AMP deaminase 3 (Ampd3) in Mus musculus

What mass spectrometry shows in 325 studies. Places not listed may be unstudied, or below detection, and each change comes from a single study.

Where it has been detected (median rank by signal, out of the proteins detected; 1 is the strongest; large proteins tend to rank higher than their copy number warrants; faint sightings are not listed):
blood myeloid cells	#570 of 6000 (1 study)
pericytes	#540 of 5000 (1 study)
reticulocytes	#410 of 2000 (1 study)
preosteoclasts	#840 of 5600 (1 study)
lung fibroblasts	#950 of 7100 (1 study)
heart infarct border zone	#610 of 2900 (1 study)
cortical astrocytes	#920 of 6500 (1 study)
lung neutrophils	#750 of 4000 (2 studies, 710 to 790)
bone marrow neutrophils	#820 of 4000 (3 studies, 640 to 1100)
liver sinusoidal endothelial cells	#1100 of 6500 (1 study)
cardiomyocytes	#1100 of 5800 (2 studies, 940 to 1200)
spinal cord	#1200 of 5400 (2 studies, 910 to 1500)
nucleus pulposus	#1100 of 4300 (1 study)
peritoneal macrophages	#1400 of 6800 (1 study)
ovary	#1300 of 5900 (1 study)
NSC-34 cells	#1300 of 6300 (1 study)
tenocytes	#1300 of 6200 (1 study)
heart left ventricle	#1200 of 5000 (3 studies, 740 to 1500)
midbrain	#1200 of 5100 (1 study)
hippocampal slice culture	#730 of 1800 (1 study)
ML-1 cells	#1400 of 7000 (1 study)
cortical cultures	#1100 of 4200 (1 study)
neuroblastoma tumor	#1600 of 8200 (2 studies, 1400 to 1800)
AML cells	#1300 of 5600 (1 study)
right atrium	#1300 of 5500 (2 studies, 1300 to 1400)
Paneth cells (Mus musculus with Salmonella enterica)	#1300 of 4600 (1 study)
thalamus	#1800 of 8800 (1 study)
MH22a cells	#1500 of 6300 (1 study)
Paneth cells	#1300 of 4600 (1 study)
left atrium	#1400 of 5300 (2 studies, 1300 to 1600)
cortical cultures (Mus musculus with Human alphaherpesvirus 1)	#1300 of 4100 (1 study)
right ventricle	#1500 of 4900 (3 studies, 1200 to 1800)
alveolar macrophages	#1400 of 4000 (1 study)
peritoneal exudate cells	#1500 of 4700 (1 study)
left ventricle	#1600 of 4900 (4 studies, 1200 to 1700)
peritoneal mast cells	#1500 of 4700 (1 study)
hepatoma cells	#2100 of 8600 (1 study)
spinal cord stem cell cultures	#1600 of 4900 (1 study)
bone marrow-derived macrophages	#1800 of 6100 (9 studies, middle half 1400 to 2100)
visceral adipose tissue	#2200 of 8700 (1 study)
suprachiasmatic nucleus	#940 of 1500 (1 study)
synovial fluid	#1100 of 2000 (1 study)
skeletal muscle	#1500 of 3800 (5 studies, 170 to 5300)
bEnd.3 cells	#1800 of 5300 (2 studies, 1600 to 2100)
soleus muscle	#1700 of 4800 (3 studies, 1500 to 2600)
N9 microglia	#2000 of 6300 (1 study)
TtT/GF cells	#1100 of 2000 (1 study)
brown adipose tissue	#1800 of 4700 (8 studies, middle half 1200 to 2000)
gonadal white adipocytes	#2300 of 7600 (1 study)
adipose tissue	#2100 of 6500 (1 study)
muscle	#1600 of 3500 (1 study)
bone marrow	#2100 of 6200 (3 studies, 1300 to 2100)
pulmonary artery smooth muscle cells	#1200 of 2200 (1 study)
kidney glomerulus	#2500 of 8800 (1 study)
lymph node fibroblastic reticular cells	#1400 of 2800 (1 study)
muscle-tendon junction	#1600 of 3400 (1 study)
proximal colon	#2100 of 5900 (1 study)
heart	#1800 of 4300 (24 studies, middle half 1400 to 2100)
cerebellum	#2000 of 5500 (9 studies, middle half 1900 to 2700)
epididymal white adipose tissue	#1900 of 4800 (3 studies, 1200 to 2800)
late 2-cell embryo	#2000 of 5200 (2 studies, 1900 to 2100)
C2C12 cells	#2200 of 6100 (2 studies, 1400 to 2900)
cerebrospinal fluid	#1500 of 2800 (1 study)
subcutaneous adipose tissue	#2600 of 8700 (1 study)
LM3 cells	#2200 of 5800 (1 study)
retina	#2500 of 7300 (3 studies, 2000 to 5300)
cultured microglia	#2500 of 7000 (1 study)
prefrontal cortex	#2200 of 5600 (4 studies, 1700 to 2900)
lung	#2300 of 6000 (16 studies, middle half 2100 to 2600)
colon	#2100 of 4800 (7 studies, 1900 to 3500)
bone marrow-derived macrophages (Mus musculus with Mycobacterium avium)	#1400 of 2100 (1 study)
glomeruli	#3000 of 9700 (1 study)
bone marrow monocytes	#1900 of 4100 (1 study)
spleen	#2600 of 7000 (10 studies, middle half 2300 to 3000)
cerebral cortex	#2500 of 6700 (6 studies, 1800 to 3800)
granulosa cells	#1700 of 3200 (1 study)
late 1-cell embryo	#2200 of 5200 (2 studies, 2100 to 2400)
immortalized bone marrow-derived macrophages	#1800 of 3500 (3 studies, 1400 to 1900)
distal colon	#2400 of 6000 (1 study)
spinal cord macrophages	#2900 of 8400 (1 study)
nucleus accumbens	#2300 of 5400 (1 study)
astrocytes	#2600 of 6800 (2 studies, 2400 to 2900)
large intestine	#2700 of 7300 (1 study)
splenic red pulp macrophages	#2600 of 6400 (1 study)
colon epithelial cells	#2800 of 7300 (2 studies, 2000 to 3600)
MII oocytes	#2400 of 5200 (2 studies, 2300 to 2500)
mast cells	#2700 of 6600 (1 study)
glomerular endothelial cells	#2200 of 4000 (1 study)
brain	#2600 of 5900 (31 studies, middle half 2200 to 2900)
forearm bone	#2700 of 6400 (1 study)
bone marrow inflammatory monocytes	#2800 of 6700 (1 study)
pelvis	#2700 of 6100 (1 study)
brainstem	#2400 of 5000 (2 studies, 1800 to 3100)
striatum	#2600 of 5700 (7 studies, 1500 to 3400)
Y1 cells	#2100 of 3400 (1 study)
cortico-hippocampal neurons	#2200 of 3800 (1 study)
ileum	#2800 of 6100 (1 study)
calvaria	#2500 of 4600 (1 study)
inhibitory forebrain neurons	#2300 of 3800 (1 study)
femur	#2900 of 6200 (1 study)
naive CD4+ T cells	#2400 of 4200 (2 studies, 2300 to 2500)
mesangial cells	#2200 of 3500 (1 study)
hippocampus	#2800 of 5500 (21 studies, middle half 2400 to 3100)
calvarial osteoblasts	#2600 of 4800 (1 study)
forebrain	#3400 of 7600 (1 study)
dorsal root ganglion	#3500 of 7900 (3 studies, 2200 to 3500)
intestinal crypts	#2500 of 4100 (1 study)
colon (Mus musculus with Citrobacter rodentium)	#2700 of 4700 (1 study)
subcutaneous white adipose tissue	#3000 of 5900 (2 studies, 2100 to 4000)
intestinal epithelial cells	#3400 of 7300 (1 study)
hypothalamus	#3100 of 6200 (6 studies, 1600 to 3500)
cortical GFP-negative cells	#2500 of 3900 (2 studies, 2100 to 2900)
RAW264.7 cells	#2900 of 5100 (2 studies, 2400 to 3400)
hippocampal neurons	#3500 of 7300 (2 studies, 3400 to 3600)
aorta	#2800 of 4800 (1 study)
macrophages	#3000 of 5500 (2 studies, 2400 to 3700)
CD4+ T cells	#3500 of 7200 (2 studies, 3100 to 4000)
circle of Willis	#2600 of 4000 (1 study)
lung tumor	#3200 of 5500 (1 study)
E0771 cells	#3400 of 6000 (1 study)
diaphragm	#3400 of 6100 (1 study)
liver	#3900 of 7800 (5 studies, 950 to 5500)
sciatic nerve	#3700 of 7000 (3 studies, 3700 to 4200)
thoracic aorta	#3900 of 7900 (1 study)
microglia	#3500 of 6300 (7 studies, 930 to 4900)
kidney	#3400 of 5800 (13 studies, middle half 2400 to 3900)
Neuro-2a cells	#3800 of 7200 (2 studies, 2600 to 5000)
cecum	#2900 of 4200 (1 study)
primary myoblasts	#3500 of 6000 (1 study)
B16 cells	#3400 of 5600 (1 study)
iKras PDAC cells	#3300 of 5100 (1 study)
CD8+ T cells	#4100 of 7700 (3 studies, 3000 to 4400)
forebrain excitatory neurons	#3200 of 4700 (1 study)
embryonic fibroblasts	#4200 of 8000 (6 studies, 1400 to 5600)
paw skin	#3900 of 6900 (2 studies, 3800 to 4100)
brain endothelial cells	#3500 of 5500 (3 studies, 1900 to 4100)
J774A.1 cells	#3700 of 5900 (1 study)
cortex	#4000 of 6700 (1 study)
mini-oocytes	#3800 of 6000 (1 study)
thymus	#4400 of 8000 (1 study)
gonadal adipose tissue	#4000 of 6400 (1 study)
Hepa 1-6 cells	#4400 of 7800 (1 study)
hepatocytes	#4200 of 7100 (2 studies, 3900 to 4600)
IMG microglial cells	#4400 of 7700 (2 studies, 4400 to 4500)
cancer-associated fibroblasts	#3800 of 5500 (1 study)
BV-2 cells	#4700 of 8100 (1 study)
B16-F10 cells	#4500 of 7400 (1 study)
B cells	#4100 of 6000 (1 study)
NIH-3T3 cells	#4500 of 6800 (3 studies, 2300 to 4800)
intestine	#4900 of 7800 (2 studies, 4600 to 5200)
embryonic stem cells	#4700 of 7200 (1 study)
kidney tubules	#4500 of 6600 (1 study)
stomach	#5000 of 7700 (3 studies, 3500 to 5000)
fibroblasts	#5100 of 7900 (1 study)

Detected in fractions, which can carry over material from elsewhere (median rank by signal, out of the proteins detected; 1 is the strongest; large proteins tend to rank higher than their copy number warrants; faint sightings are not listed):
brain endothelial cells, extracellular vesicles	#250 of 4900 (1 study)
inferior colliculus, synaptosome-enriched P2 fraction	#330 of 4700 (1 study)
heart left ventricle, soluble fraction	#740 of 5500 (1 study)
blood plasma, extracellular vesicles	#430 of 1500 (1 study)
dermal microvascular endothelial cells, extracellular vesicles	#720 of 3300 (1 study)
bone marrow neutrophils, neutrophil extracellular traps	#860 of 4600 (1 study)
cerebral cortex, synaptoneurosomes	#1500 of 8600 (1 study)
MH-S cells, extracellular vesicles	#1100 of 4300 (1 study)
heart, membranes	#1200 of 4900 (1 study)
bone marrow neutrophils, neutrophil extracellular traps (Mus musculus with SFTS virus)	#1200 of 4200 (1 study)
gastrocnemius muscle, soluble fraction	#1200 of 4300 (1 study)

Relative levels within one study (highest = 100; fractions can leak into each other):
late 2-cell embryo 100, 8-cell embryo 94, 4-cell embryo 89, late 1-cell embryo 88, down to blastocyst 30
cultured microglia 100, microglia 21, BV-2 cells 19
brain 100, kidney 71, liver 41
skeletal muscle 100, bone marrow 3, spleen 2, large intestine 2, down to kidney 1
dorsal spinal cord 100, dorsal root ganglion 66, sciatic nerve 55, paw skin 45
fractions of 4T1 cells: large extracellular vesicles 100, 2800 g pellet 90, small extracellular vesicles 44, blebbisomes 42, down to motile vesicles 11

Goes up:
MYCi361 vs untreated, both activated, in primary B cells from mouse lymph nodes: 3-fold (n=3)
PGN4.9 nanoadjuvant vs no nanoadjuvant, in IL-4-polarised macrophages, in bone marrow-derived macrophages from C57BL/6 mice differentiated in culture with M-CSF: 4.5-fold (n=3)
Cstb knockout vs wild type, in cerebellar synaptosomes of postnatal day 14 mice: 1.7-fold (n=5)
lysolecithin lesion at 7 dpi vs no injection, in corpus callosum of mice: 2-fold (n=4)
lysolecithin lesion at 14 dpi vs no injection, in corpus callosum of mice: 2-fold (n=5)
8 weeks high-fat diet vs 8 weeks regular chow, in epididymal visceral white adipose tissue of mice: quantified only in HFD 8 wk (n=5)
4 weeks high-fat diet then 4 weeks chow vs 8 weeks regular chow, in epididymal visceral white adipose tissue of mice: quantified only in HFD then chow (n=5)
medium from Atg7 knockout adipocytes vs medium from wild type adipocytes, both on high-fat diet, in medium conditioned for 24 h by gonadal white adipose tissue adipocytes from high-fat-diet-fed mice: 1.5-fold (n=4)
type 2 diabetes (DMSO vehicle) vs healthy control, in hippocampus of adult mice: 1.9-fold (n=4)
LPS (24 h) vs untreated, in wild type cells, in immortalized adult-derived mouse microglial (IMG) cells: 3.4-fold (n=3)
LPS (24 h) vs untreated, in Kdm5b knockout cells, in immortalized adult-derived mouse microglial (IMG) cells: 3.1-fold (n=3)
Pam3CSK4 (100 ng/mL, 6 h) vs untreated, in immortalized bone-marrow-derived macrophages from mice: 2.1-fold (n=3)
transfected Kdo2-lipid A (1 ng/mL, 24 h) vs untreated, in immortalized bone-marrow-derived macrophages from mice: 1.5-fold (n=3)
Pam3CSK4 priming then transfected Kdo2-lipid A vs untreated, in immortalized bone-marrow-derived macrophages from mice: 2.6-fold (n=3)
differentiated enterocyte-like state (Wnt inhibition with IWP-2) vs crypt-like state (Wnt stimulation with CHIR99021), in mini-gut organoids grown from mouse Lgr5+ intestinal stem cells in Matrigel: 2.3-fold (n=3)
differentiated (Wnt inhibition, IWP-2) vs crypt-like (Wnt stimulation, CHIR99021), in mini-gut organoids grown in Matrigel from mouse Lgr5+ intestinal stem cells: 2.3-fold (n=3)
Mycobacterium tuberculosis infection (MOI 5, 24 h) vs uninfected, in J774.2 mouse macrophage cells: 2.5-fold (n=3)
ischemia-reperfusion injury vs sham, both on control diet, in kidney of male mice: 2.3-fold (n=3)
ischemia-reperfusion injury vs sham, both on methionine-deprived diet, in kidney of male mice: 1.7-fold (n=3)
Slc6a6 (TauT) knockout vs wild type, in Lin-negative leukemia stem cells sorted from spleens of leukemic mice: 1.6-fold (n=5)
CDAHFD vs regular chow, in liver of mice: 1.7-fold (n=6)
CCl4 vs olive oil control, in liver of male C57BL/6 mice: 1.5-fold (n=3)
hepatocyte-specific Atg7 knockout vs control, in cytoplasmic fraction of livers from 3-month-old C57BL/6 mice: 4-fold
LPS vs saline control, in lung of adult male C57BL/6 mice: 1.6-fold (n=3)
450 mOsm/l medium vs 350 mOsm/l control, both at 37 °C, in quiescent primary lung fibroblasts from mice, grown to confluence in culture: 1.7-fold (n=2)
Neisseria OMVs (50 µg/mL, 24 h) vs PBS, in mouse macrophages in culture: 2.4-fold (n=3)
osmotic stress (sucrose 450 mosm/L, 24 h) vs control medium, both mock transfected, in mouse embryonic fibroblast (MEF) cells: 3.5-fold (n=5)
osmotic stress (sucrose 450 mosm/L, 24 h) vs control medium, both Bpgm knockdown, in mouse embryonic fibroblast (MEF) cells: 7.2-fold (n=5)
tirapazamine-resistant subline (kept in 5 µM tirapazamine) vs parental line, in mouse MH22a hepatoma cells: 2.6-fold (n=3)
cerulein-induced acute pancreatitis vs sham, in pancreas of mice: 1.8-fold (n=6)
imiquimod with vehicle gel vs vehicle gel only, in back skin of adult mice: 1.9-fold (n=6)

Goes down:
LPS + IL-4 stimulation vs naive, in primary B cells from mouse lymph nodes, activated in culture: 5.7-fold (n=3)
activated vs naive, in primary B cells from mouse lymph nodes: 5.7-fold (n=3)
LPS and IL-4 (24 h) vs naive, in CD19+ B cells sorted from lymph nodes of adult C57BL/6 mice: 3.6-fold (n=3)
anti-CD40 + IL-4 (40 h) vs naive, in B cells purified from lymph nodes of adult C57BL/6 mice: 5.2-fold (n=3)
anti-IgM (40 h) vs naive, in B cells purified from lymph nodes of adult C57BL/6 mice: 13-fold (n=3)
anti-IgM + anti-CD40 (40 h) vs naive, in B cells purified from lymph nodes of adult C57BL/6 mice: quantified only in naive (n=3)
anti-IgM + anti-CD40 + IL-4 (40 h) vs naive, in B cells purified from lymph nodes of adult C57BL/6 mice: 25-fold (n=3)
anti-IgM + IL-4 (40 h) vs naive, in B cells purified from lymph nodes of adult C57BL/6 mice: 32-fold (n=3)
GATA-2 -77 enhancer mutant vs wild type, in FACS-sorted blood progenitor cells from mice: 1.6-fold (n=3)
CD3/CD28 activation for 24 h vs non-stimulated, empty vector, in primary CD4+ T cells from mice transduced with an empty vector: 1.5-fold (n=4)
CD3/CD28 stimulation for 48 h vs not stimulated, Foxk1 knockout, in CD8+ T cells from wild-type mice: 2.5-fold (n=4)
Pex2 knockout vs control, in cerebral cortex of 10-day-old mice: 1.6-fold (n=5)
wild-type C. rodentium-attached cells (6 dpi) vs uninfected, in EpCAM+ colonic epithelial cells sorted from distal colon of C57BL/6 mice: 1.4-fold (n=3)
CRM12 C. rodentium-attached cells (6 dpi) vs uninfected, in EpCAM+ colonic epithelial cells sorted from distal colon of C57BL/6 mice: 1.6-fold (n=3)
CYLD-deficient vs wild-type, day 3 of reprogramming, in mouse embryonic fibroblasts and early iPSC colonies during reprogramming with Yamanaka factors: 1.9-fold (n=3)
cardiac-specific Cox10 knockout vs wild type, in heart of young mice: 1.4-fold (n=5)
trichostatin A vs DMSO vehicle, in type 2 diabetic mice, in hippocampus of adult mice: 1.8-fold (n=5)
Kdm5b knockout pool vs wild type, both with LPS for 24 h, in immortalized adult-derived mouse microglial (IMG) cells: 1.5-fold (n=3)
lanifibranor (30 mg/kg, 21 days) vs vehicle, in liver of female Lal-/- (lysosomal acid lipase-deficient) mice: 1.7-fold (n=4)
bleomycin-induced fibrosis at day 28 vs healthy day 0, in lung tissue of mice: 1.5-fold (n=4)
32 °C vs 37 °C, both in 350 mOsm/l medium, in quiescent primary lung fibroblasts from mice, grown to confluence in culture: 1.6-fold (n=2)

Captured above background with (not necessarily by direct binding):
astrocyte TurboID pull-down vs tdTomato control pull-down, both PBS-injected, in streptavidin pull-downs of biotinylated proteins from cortex of adult mice with astrocyte-specific AAV expression: 2.8-fold (n=3)
anti-α1 IP vs anti-Gria2/3 control IP, in immunoprecipitates from mouse olfactory bulb extract: 2-fold (n=4)

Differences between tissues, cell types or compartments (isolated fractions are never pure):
MoVes vs small EVs, in extracellular vesicles from mouse 4T1 breast cancer cells: 3.5-fold lower (n=3)
MoVes vs large EVs, in extracellular vesicles from mouse 4T1 breast cancer cells: 11-fold lower (n=3)
CD11b-high vs CD11b-low precursors, both from control mice, in Mus musculus bone marrow monocytes: 2.9-fold higher (n=4)
GFP-positive interneurons vs GFP-negative cells, both from sham mice, in Mus musculus: 1.6-fold higher (n=6)
GFP-positive interneurons vs GFP-negative cells, both sham, in Mus musculus: 2.7-fold higher (n=6)
cTECs vs mTECs, in Mus musculus: 1.4-fold lower (n=3)
distal vs proximal colon epithelium, in Mus musculus: 2.2-fold lower (n=4)
dorsal spinal cord vs dorsal root ganglia, in Mus musculus: 1.5-fold higher (n=6)
kidney vs brain, in Mus musculus: 1.4-fold lower (n=2)
kidney vs liver, ZT10, in Mus musculus nuclear extract: 5.5-fold higher (n=3)
liver vs brain, in Mus musculus: 2.5-fold lower (n=2)
lung vs liver, ZT7, in Mus musculus nuclear extract: 2.8-fold higher (n=3)
lung vs liver, ZT10, in Mus musculus nuclear extract: 5.2-fold higher (n=3)
pDC vs cDC2, in Mus musculus: 2.3-fold lower (n=4)
podocytes vs endothelial cells, in Mus musculus: quantified only in endothelial (n=5)
tendon vs central muscle, in soleus muscle of mice, dissected into parts: 3.2-fold lower (n=4)
tendon vs muscle-tendon junction, in soleus muscle of mice, dissected into parts: 2.6-fold lower (n=4)

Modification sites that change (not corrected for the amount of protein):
S103 and/or S107 phosphorylation (O08739): Ybx1 shRNA knockdown vs non-targeting shRNA, in mouse Ba/F3 pro-B cells expressing JAK2 V617F: quantified only in Ybx1 knockdown (n=4)
S85 phosphorylation (O08739): day 3 vs day 1 after plating, Erk1 R84H, in mouse NIH3T3 cell clones stably expressing human Erk1: 2.8-fold lower (n=3)
S85 phosphorylation (O08739): BVD-523 vs no inhibitor, Erk1 R84S, day 3, in mouse NIH3T3 cell clones stably expressing human Erk1: 3.8-fold lower (n=3)
S87 phosphorylation (O08739): 450 mOsm/l medium vs 350 mOsm/l control, both at 37 °C, in quiescent primary lung fibroblasts from mice, grown to confluence in culture: 1.9-fold higher (n=2)
S87 phosphorylation (O08739): 32 °C vs 37 °C, both in 350 mOsm/l medium, in quiescent primary lung fibroblasts from mice, grown to confluence in culture: 2.4-fold lower (n=2)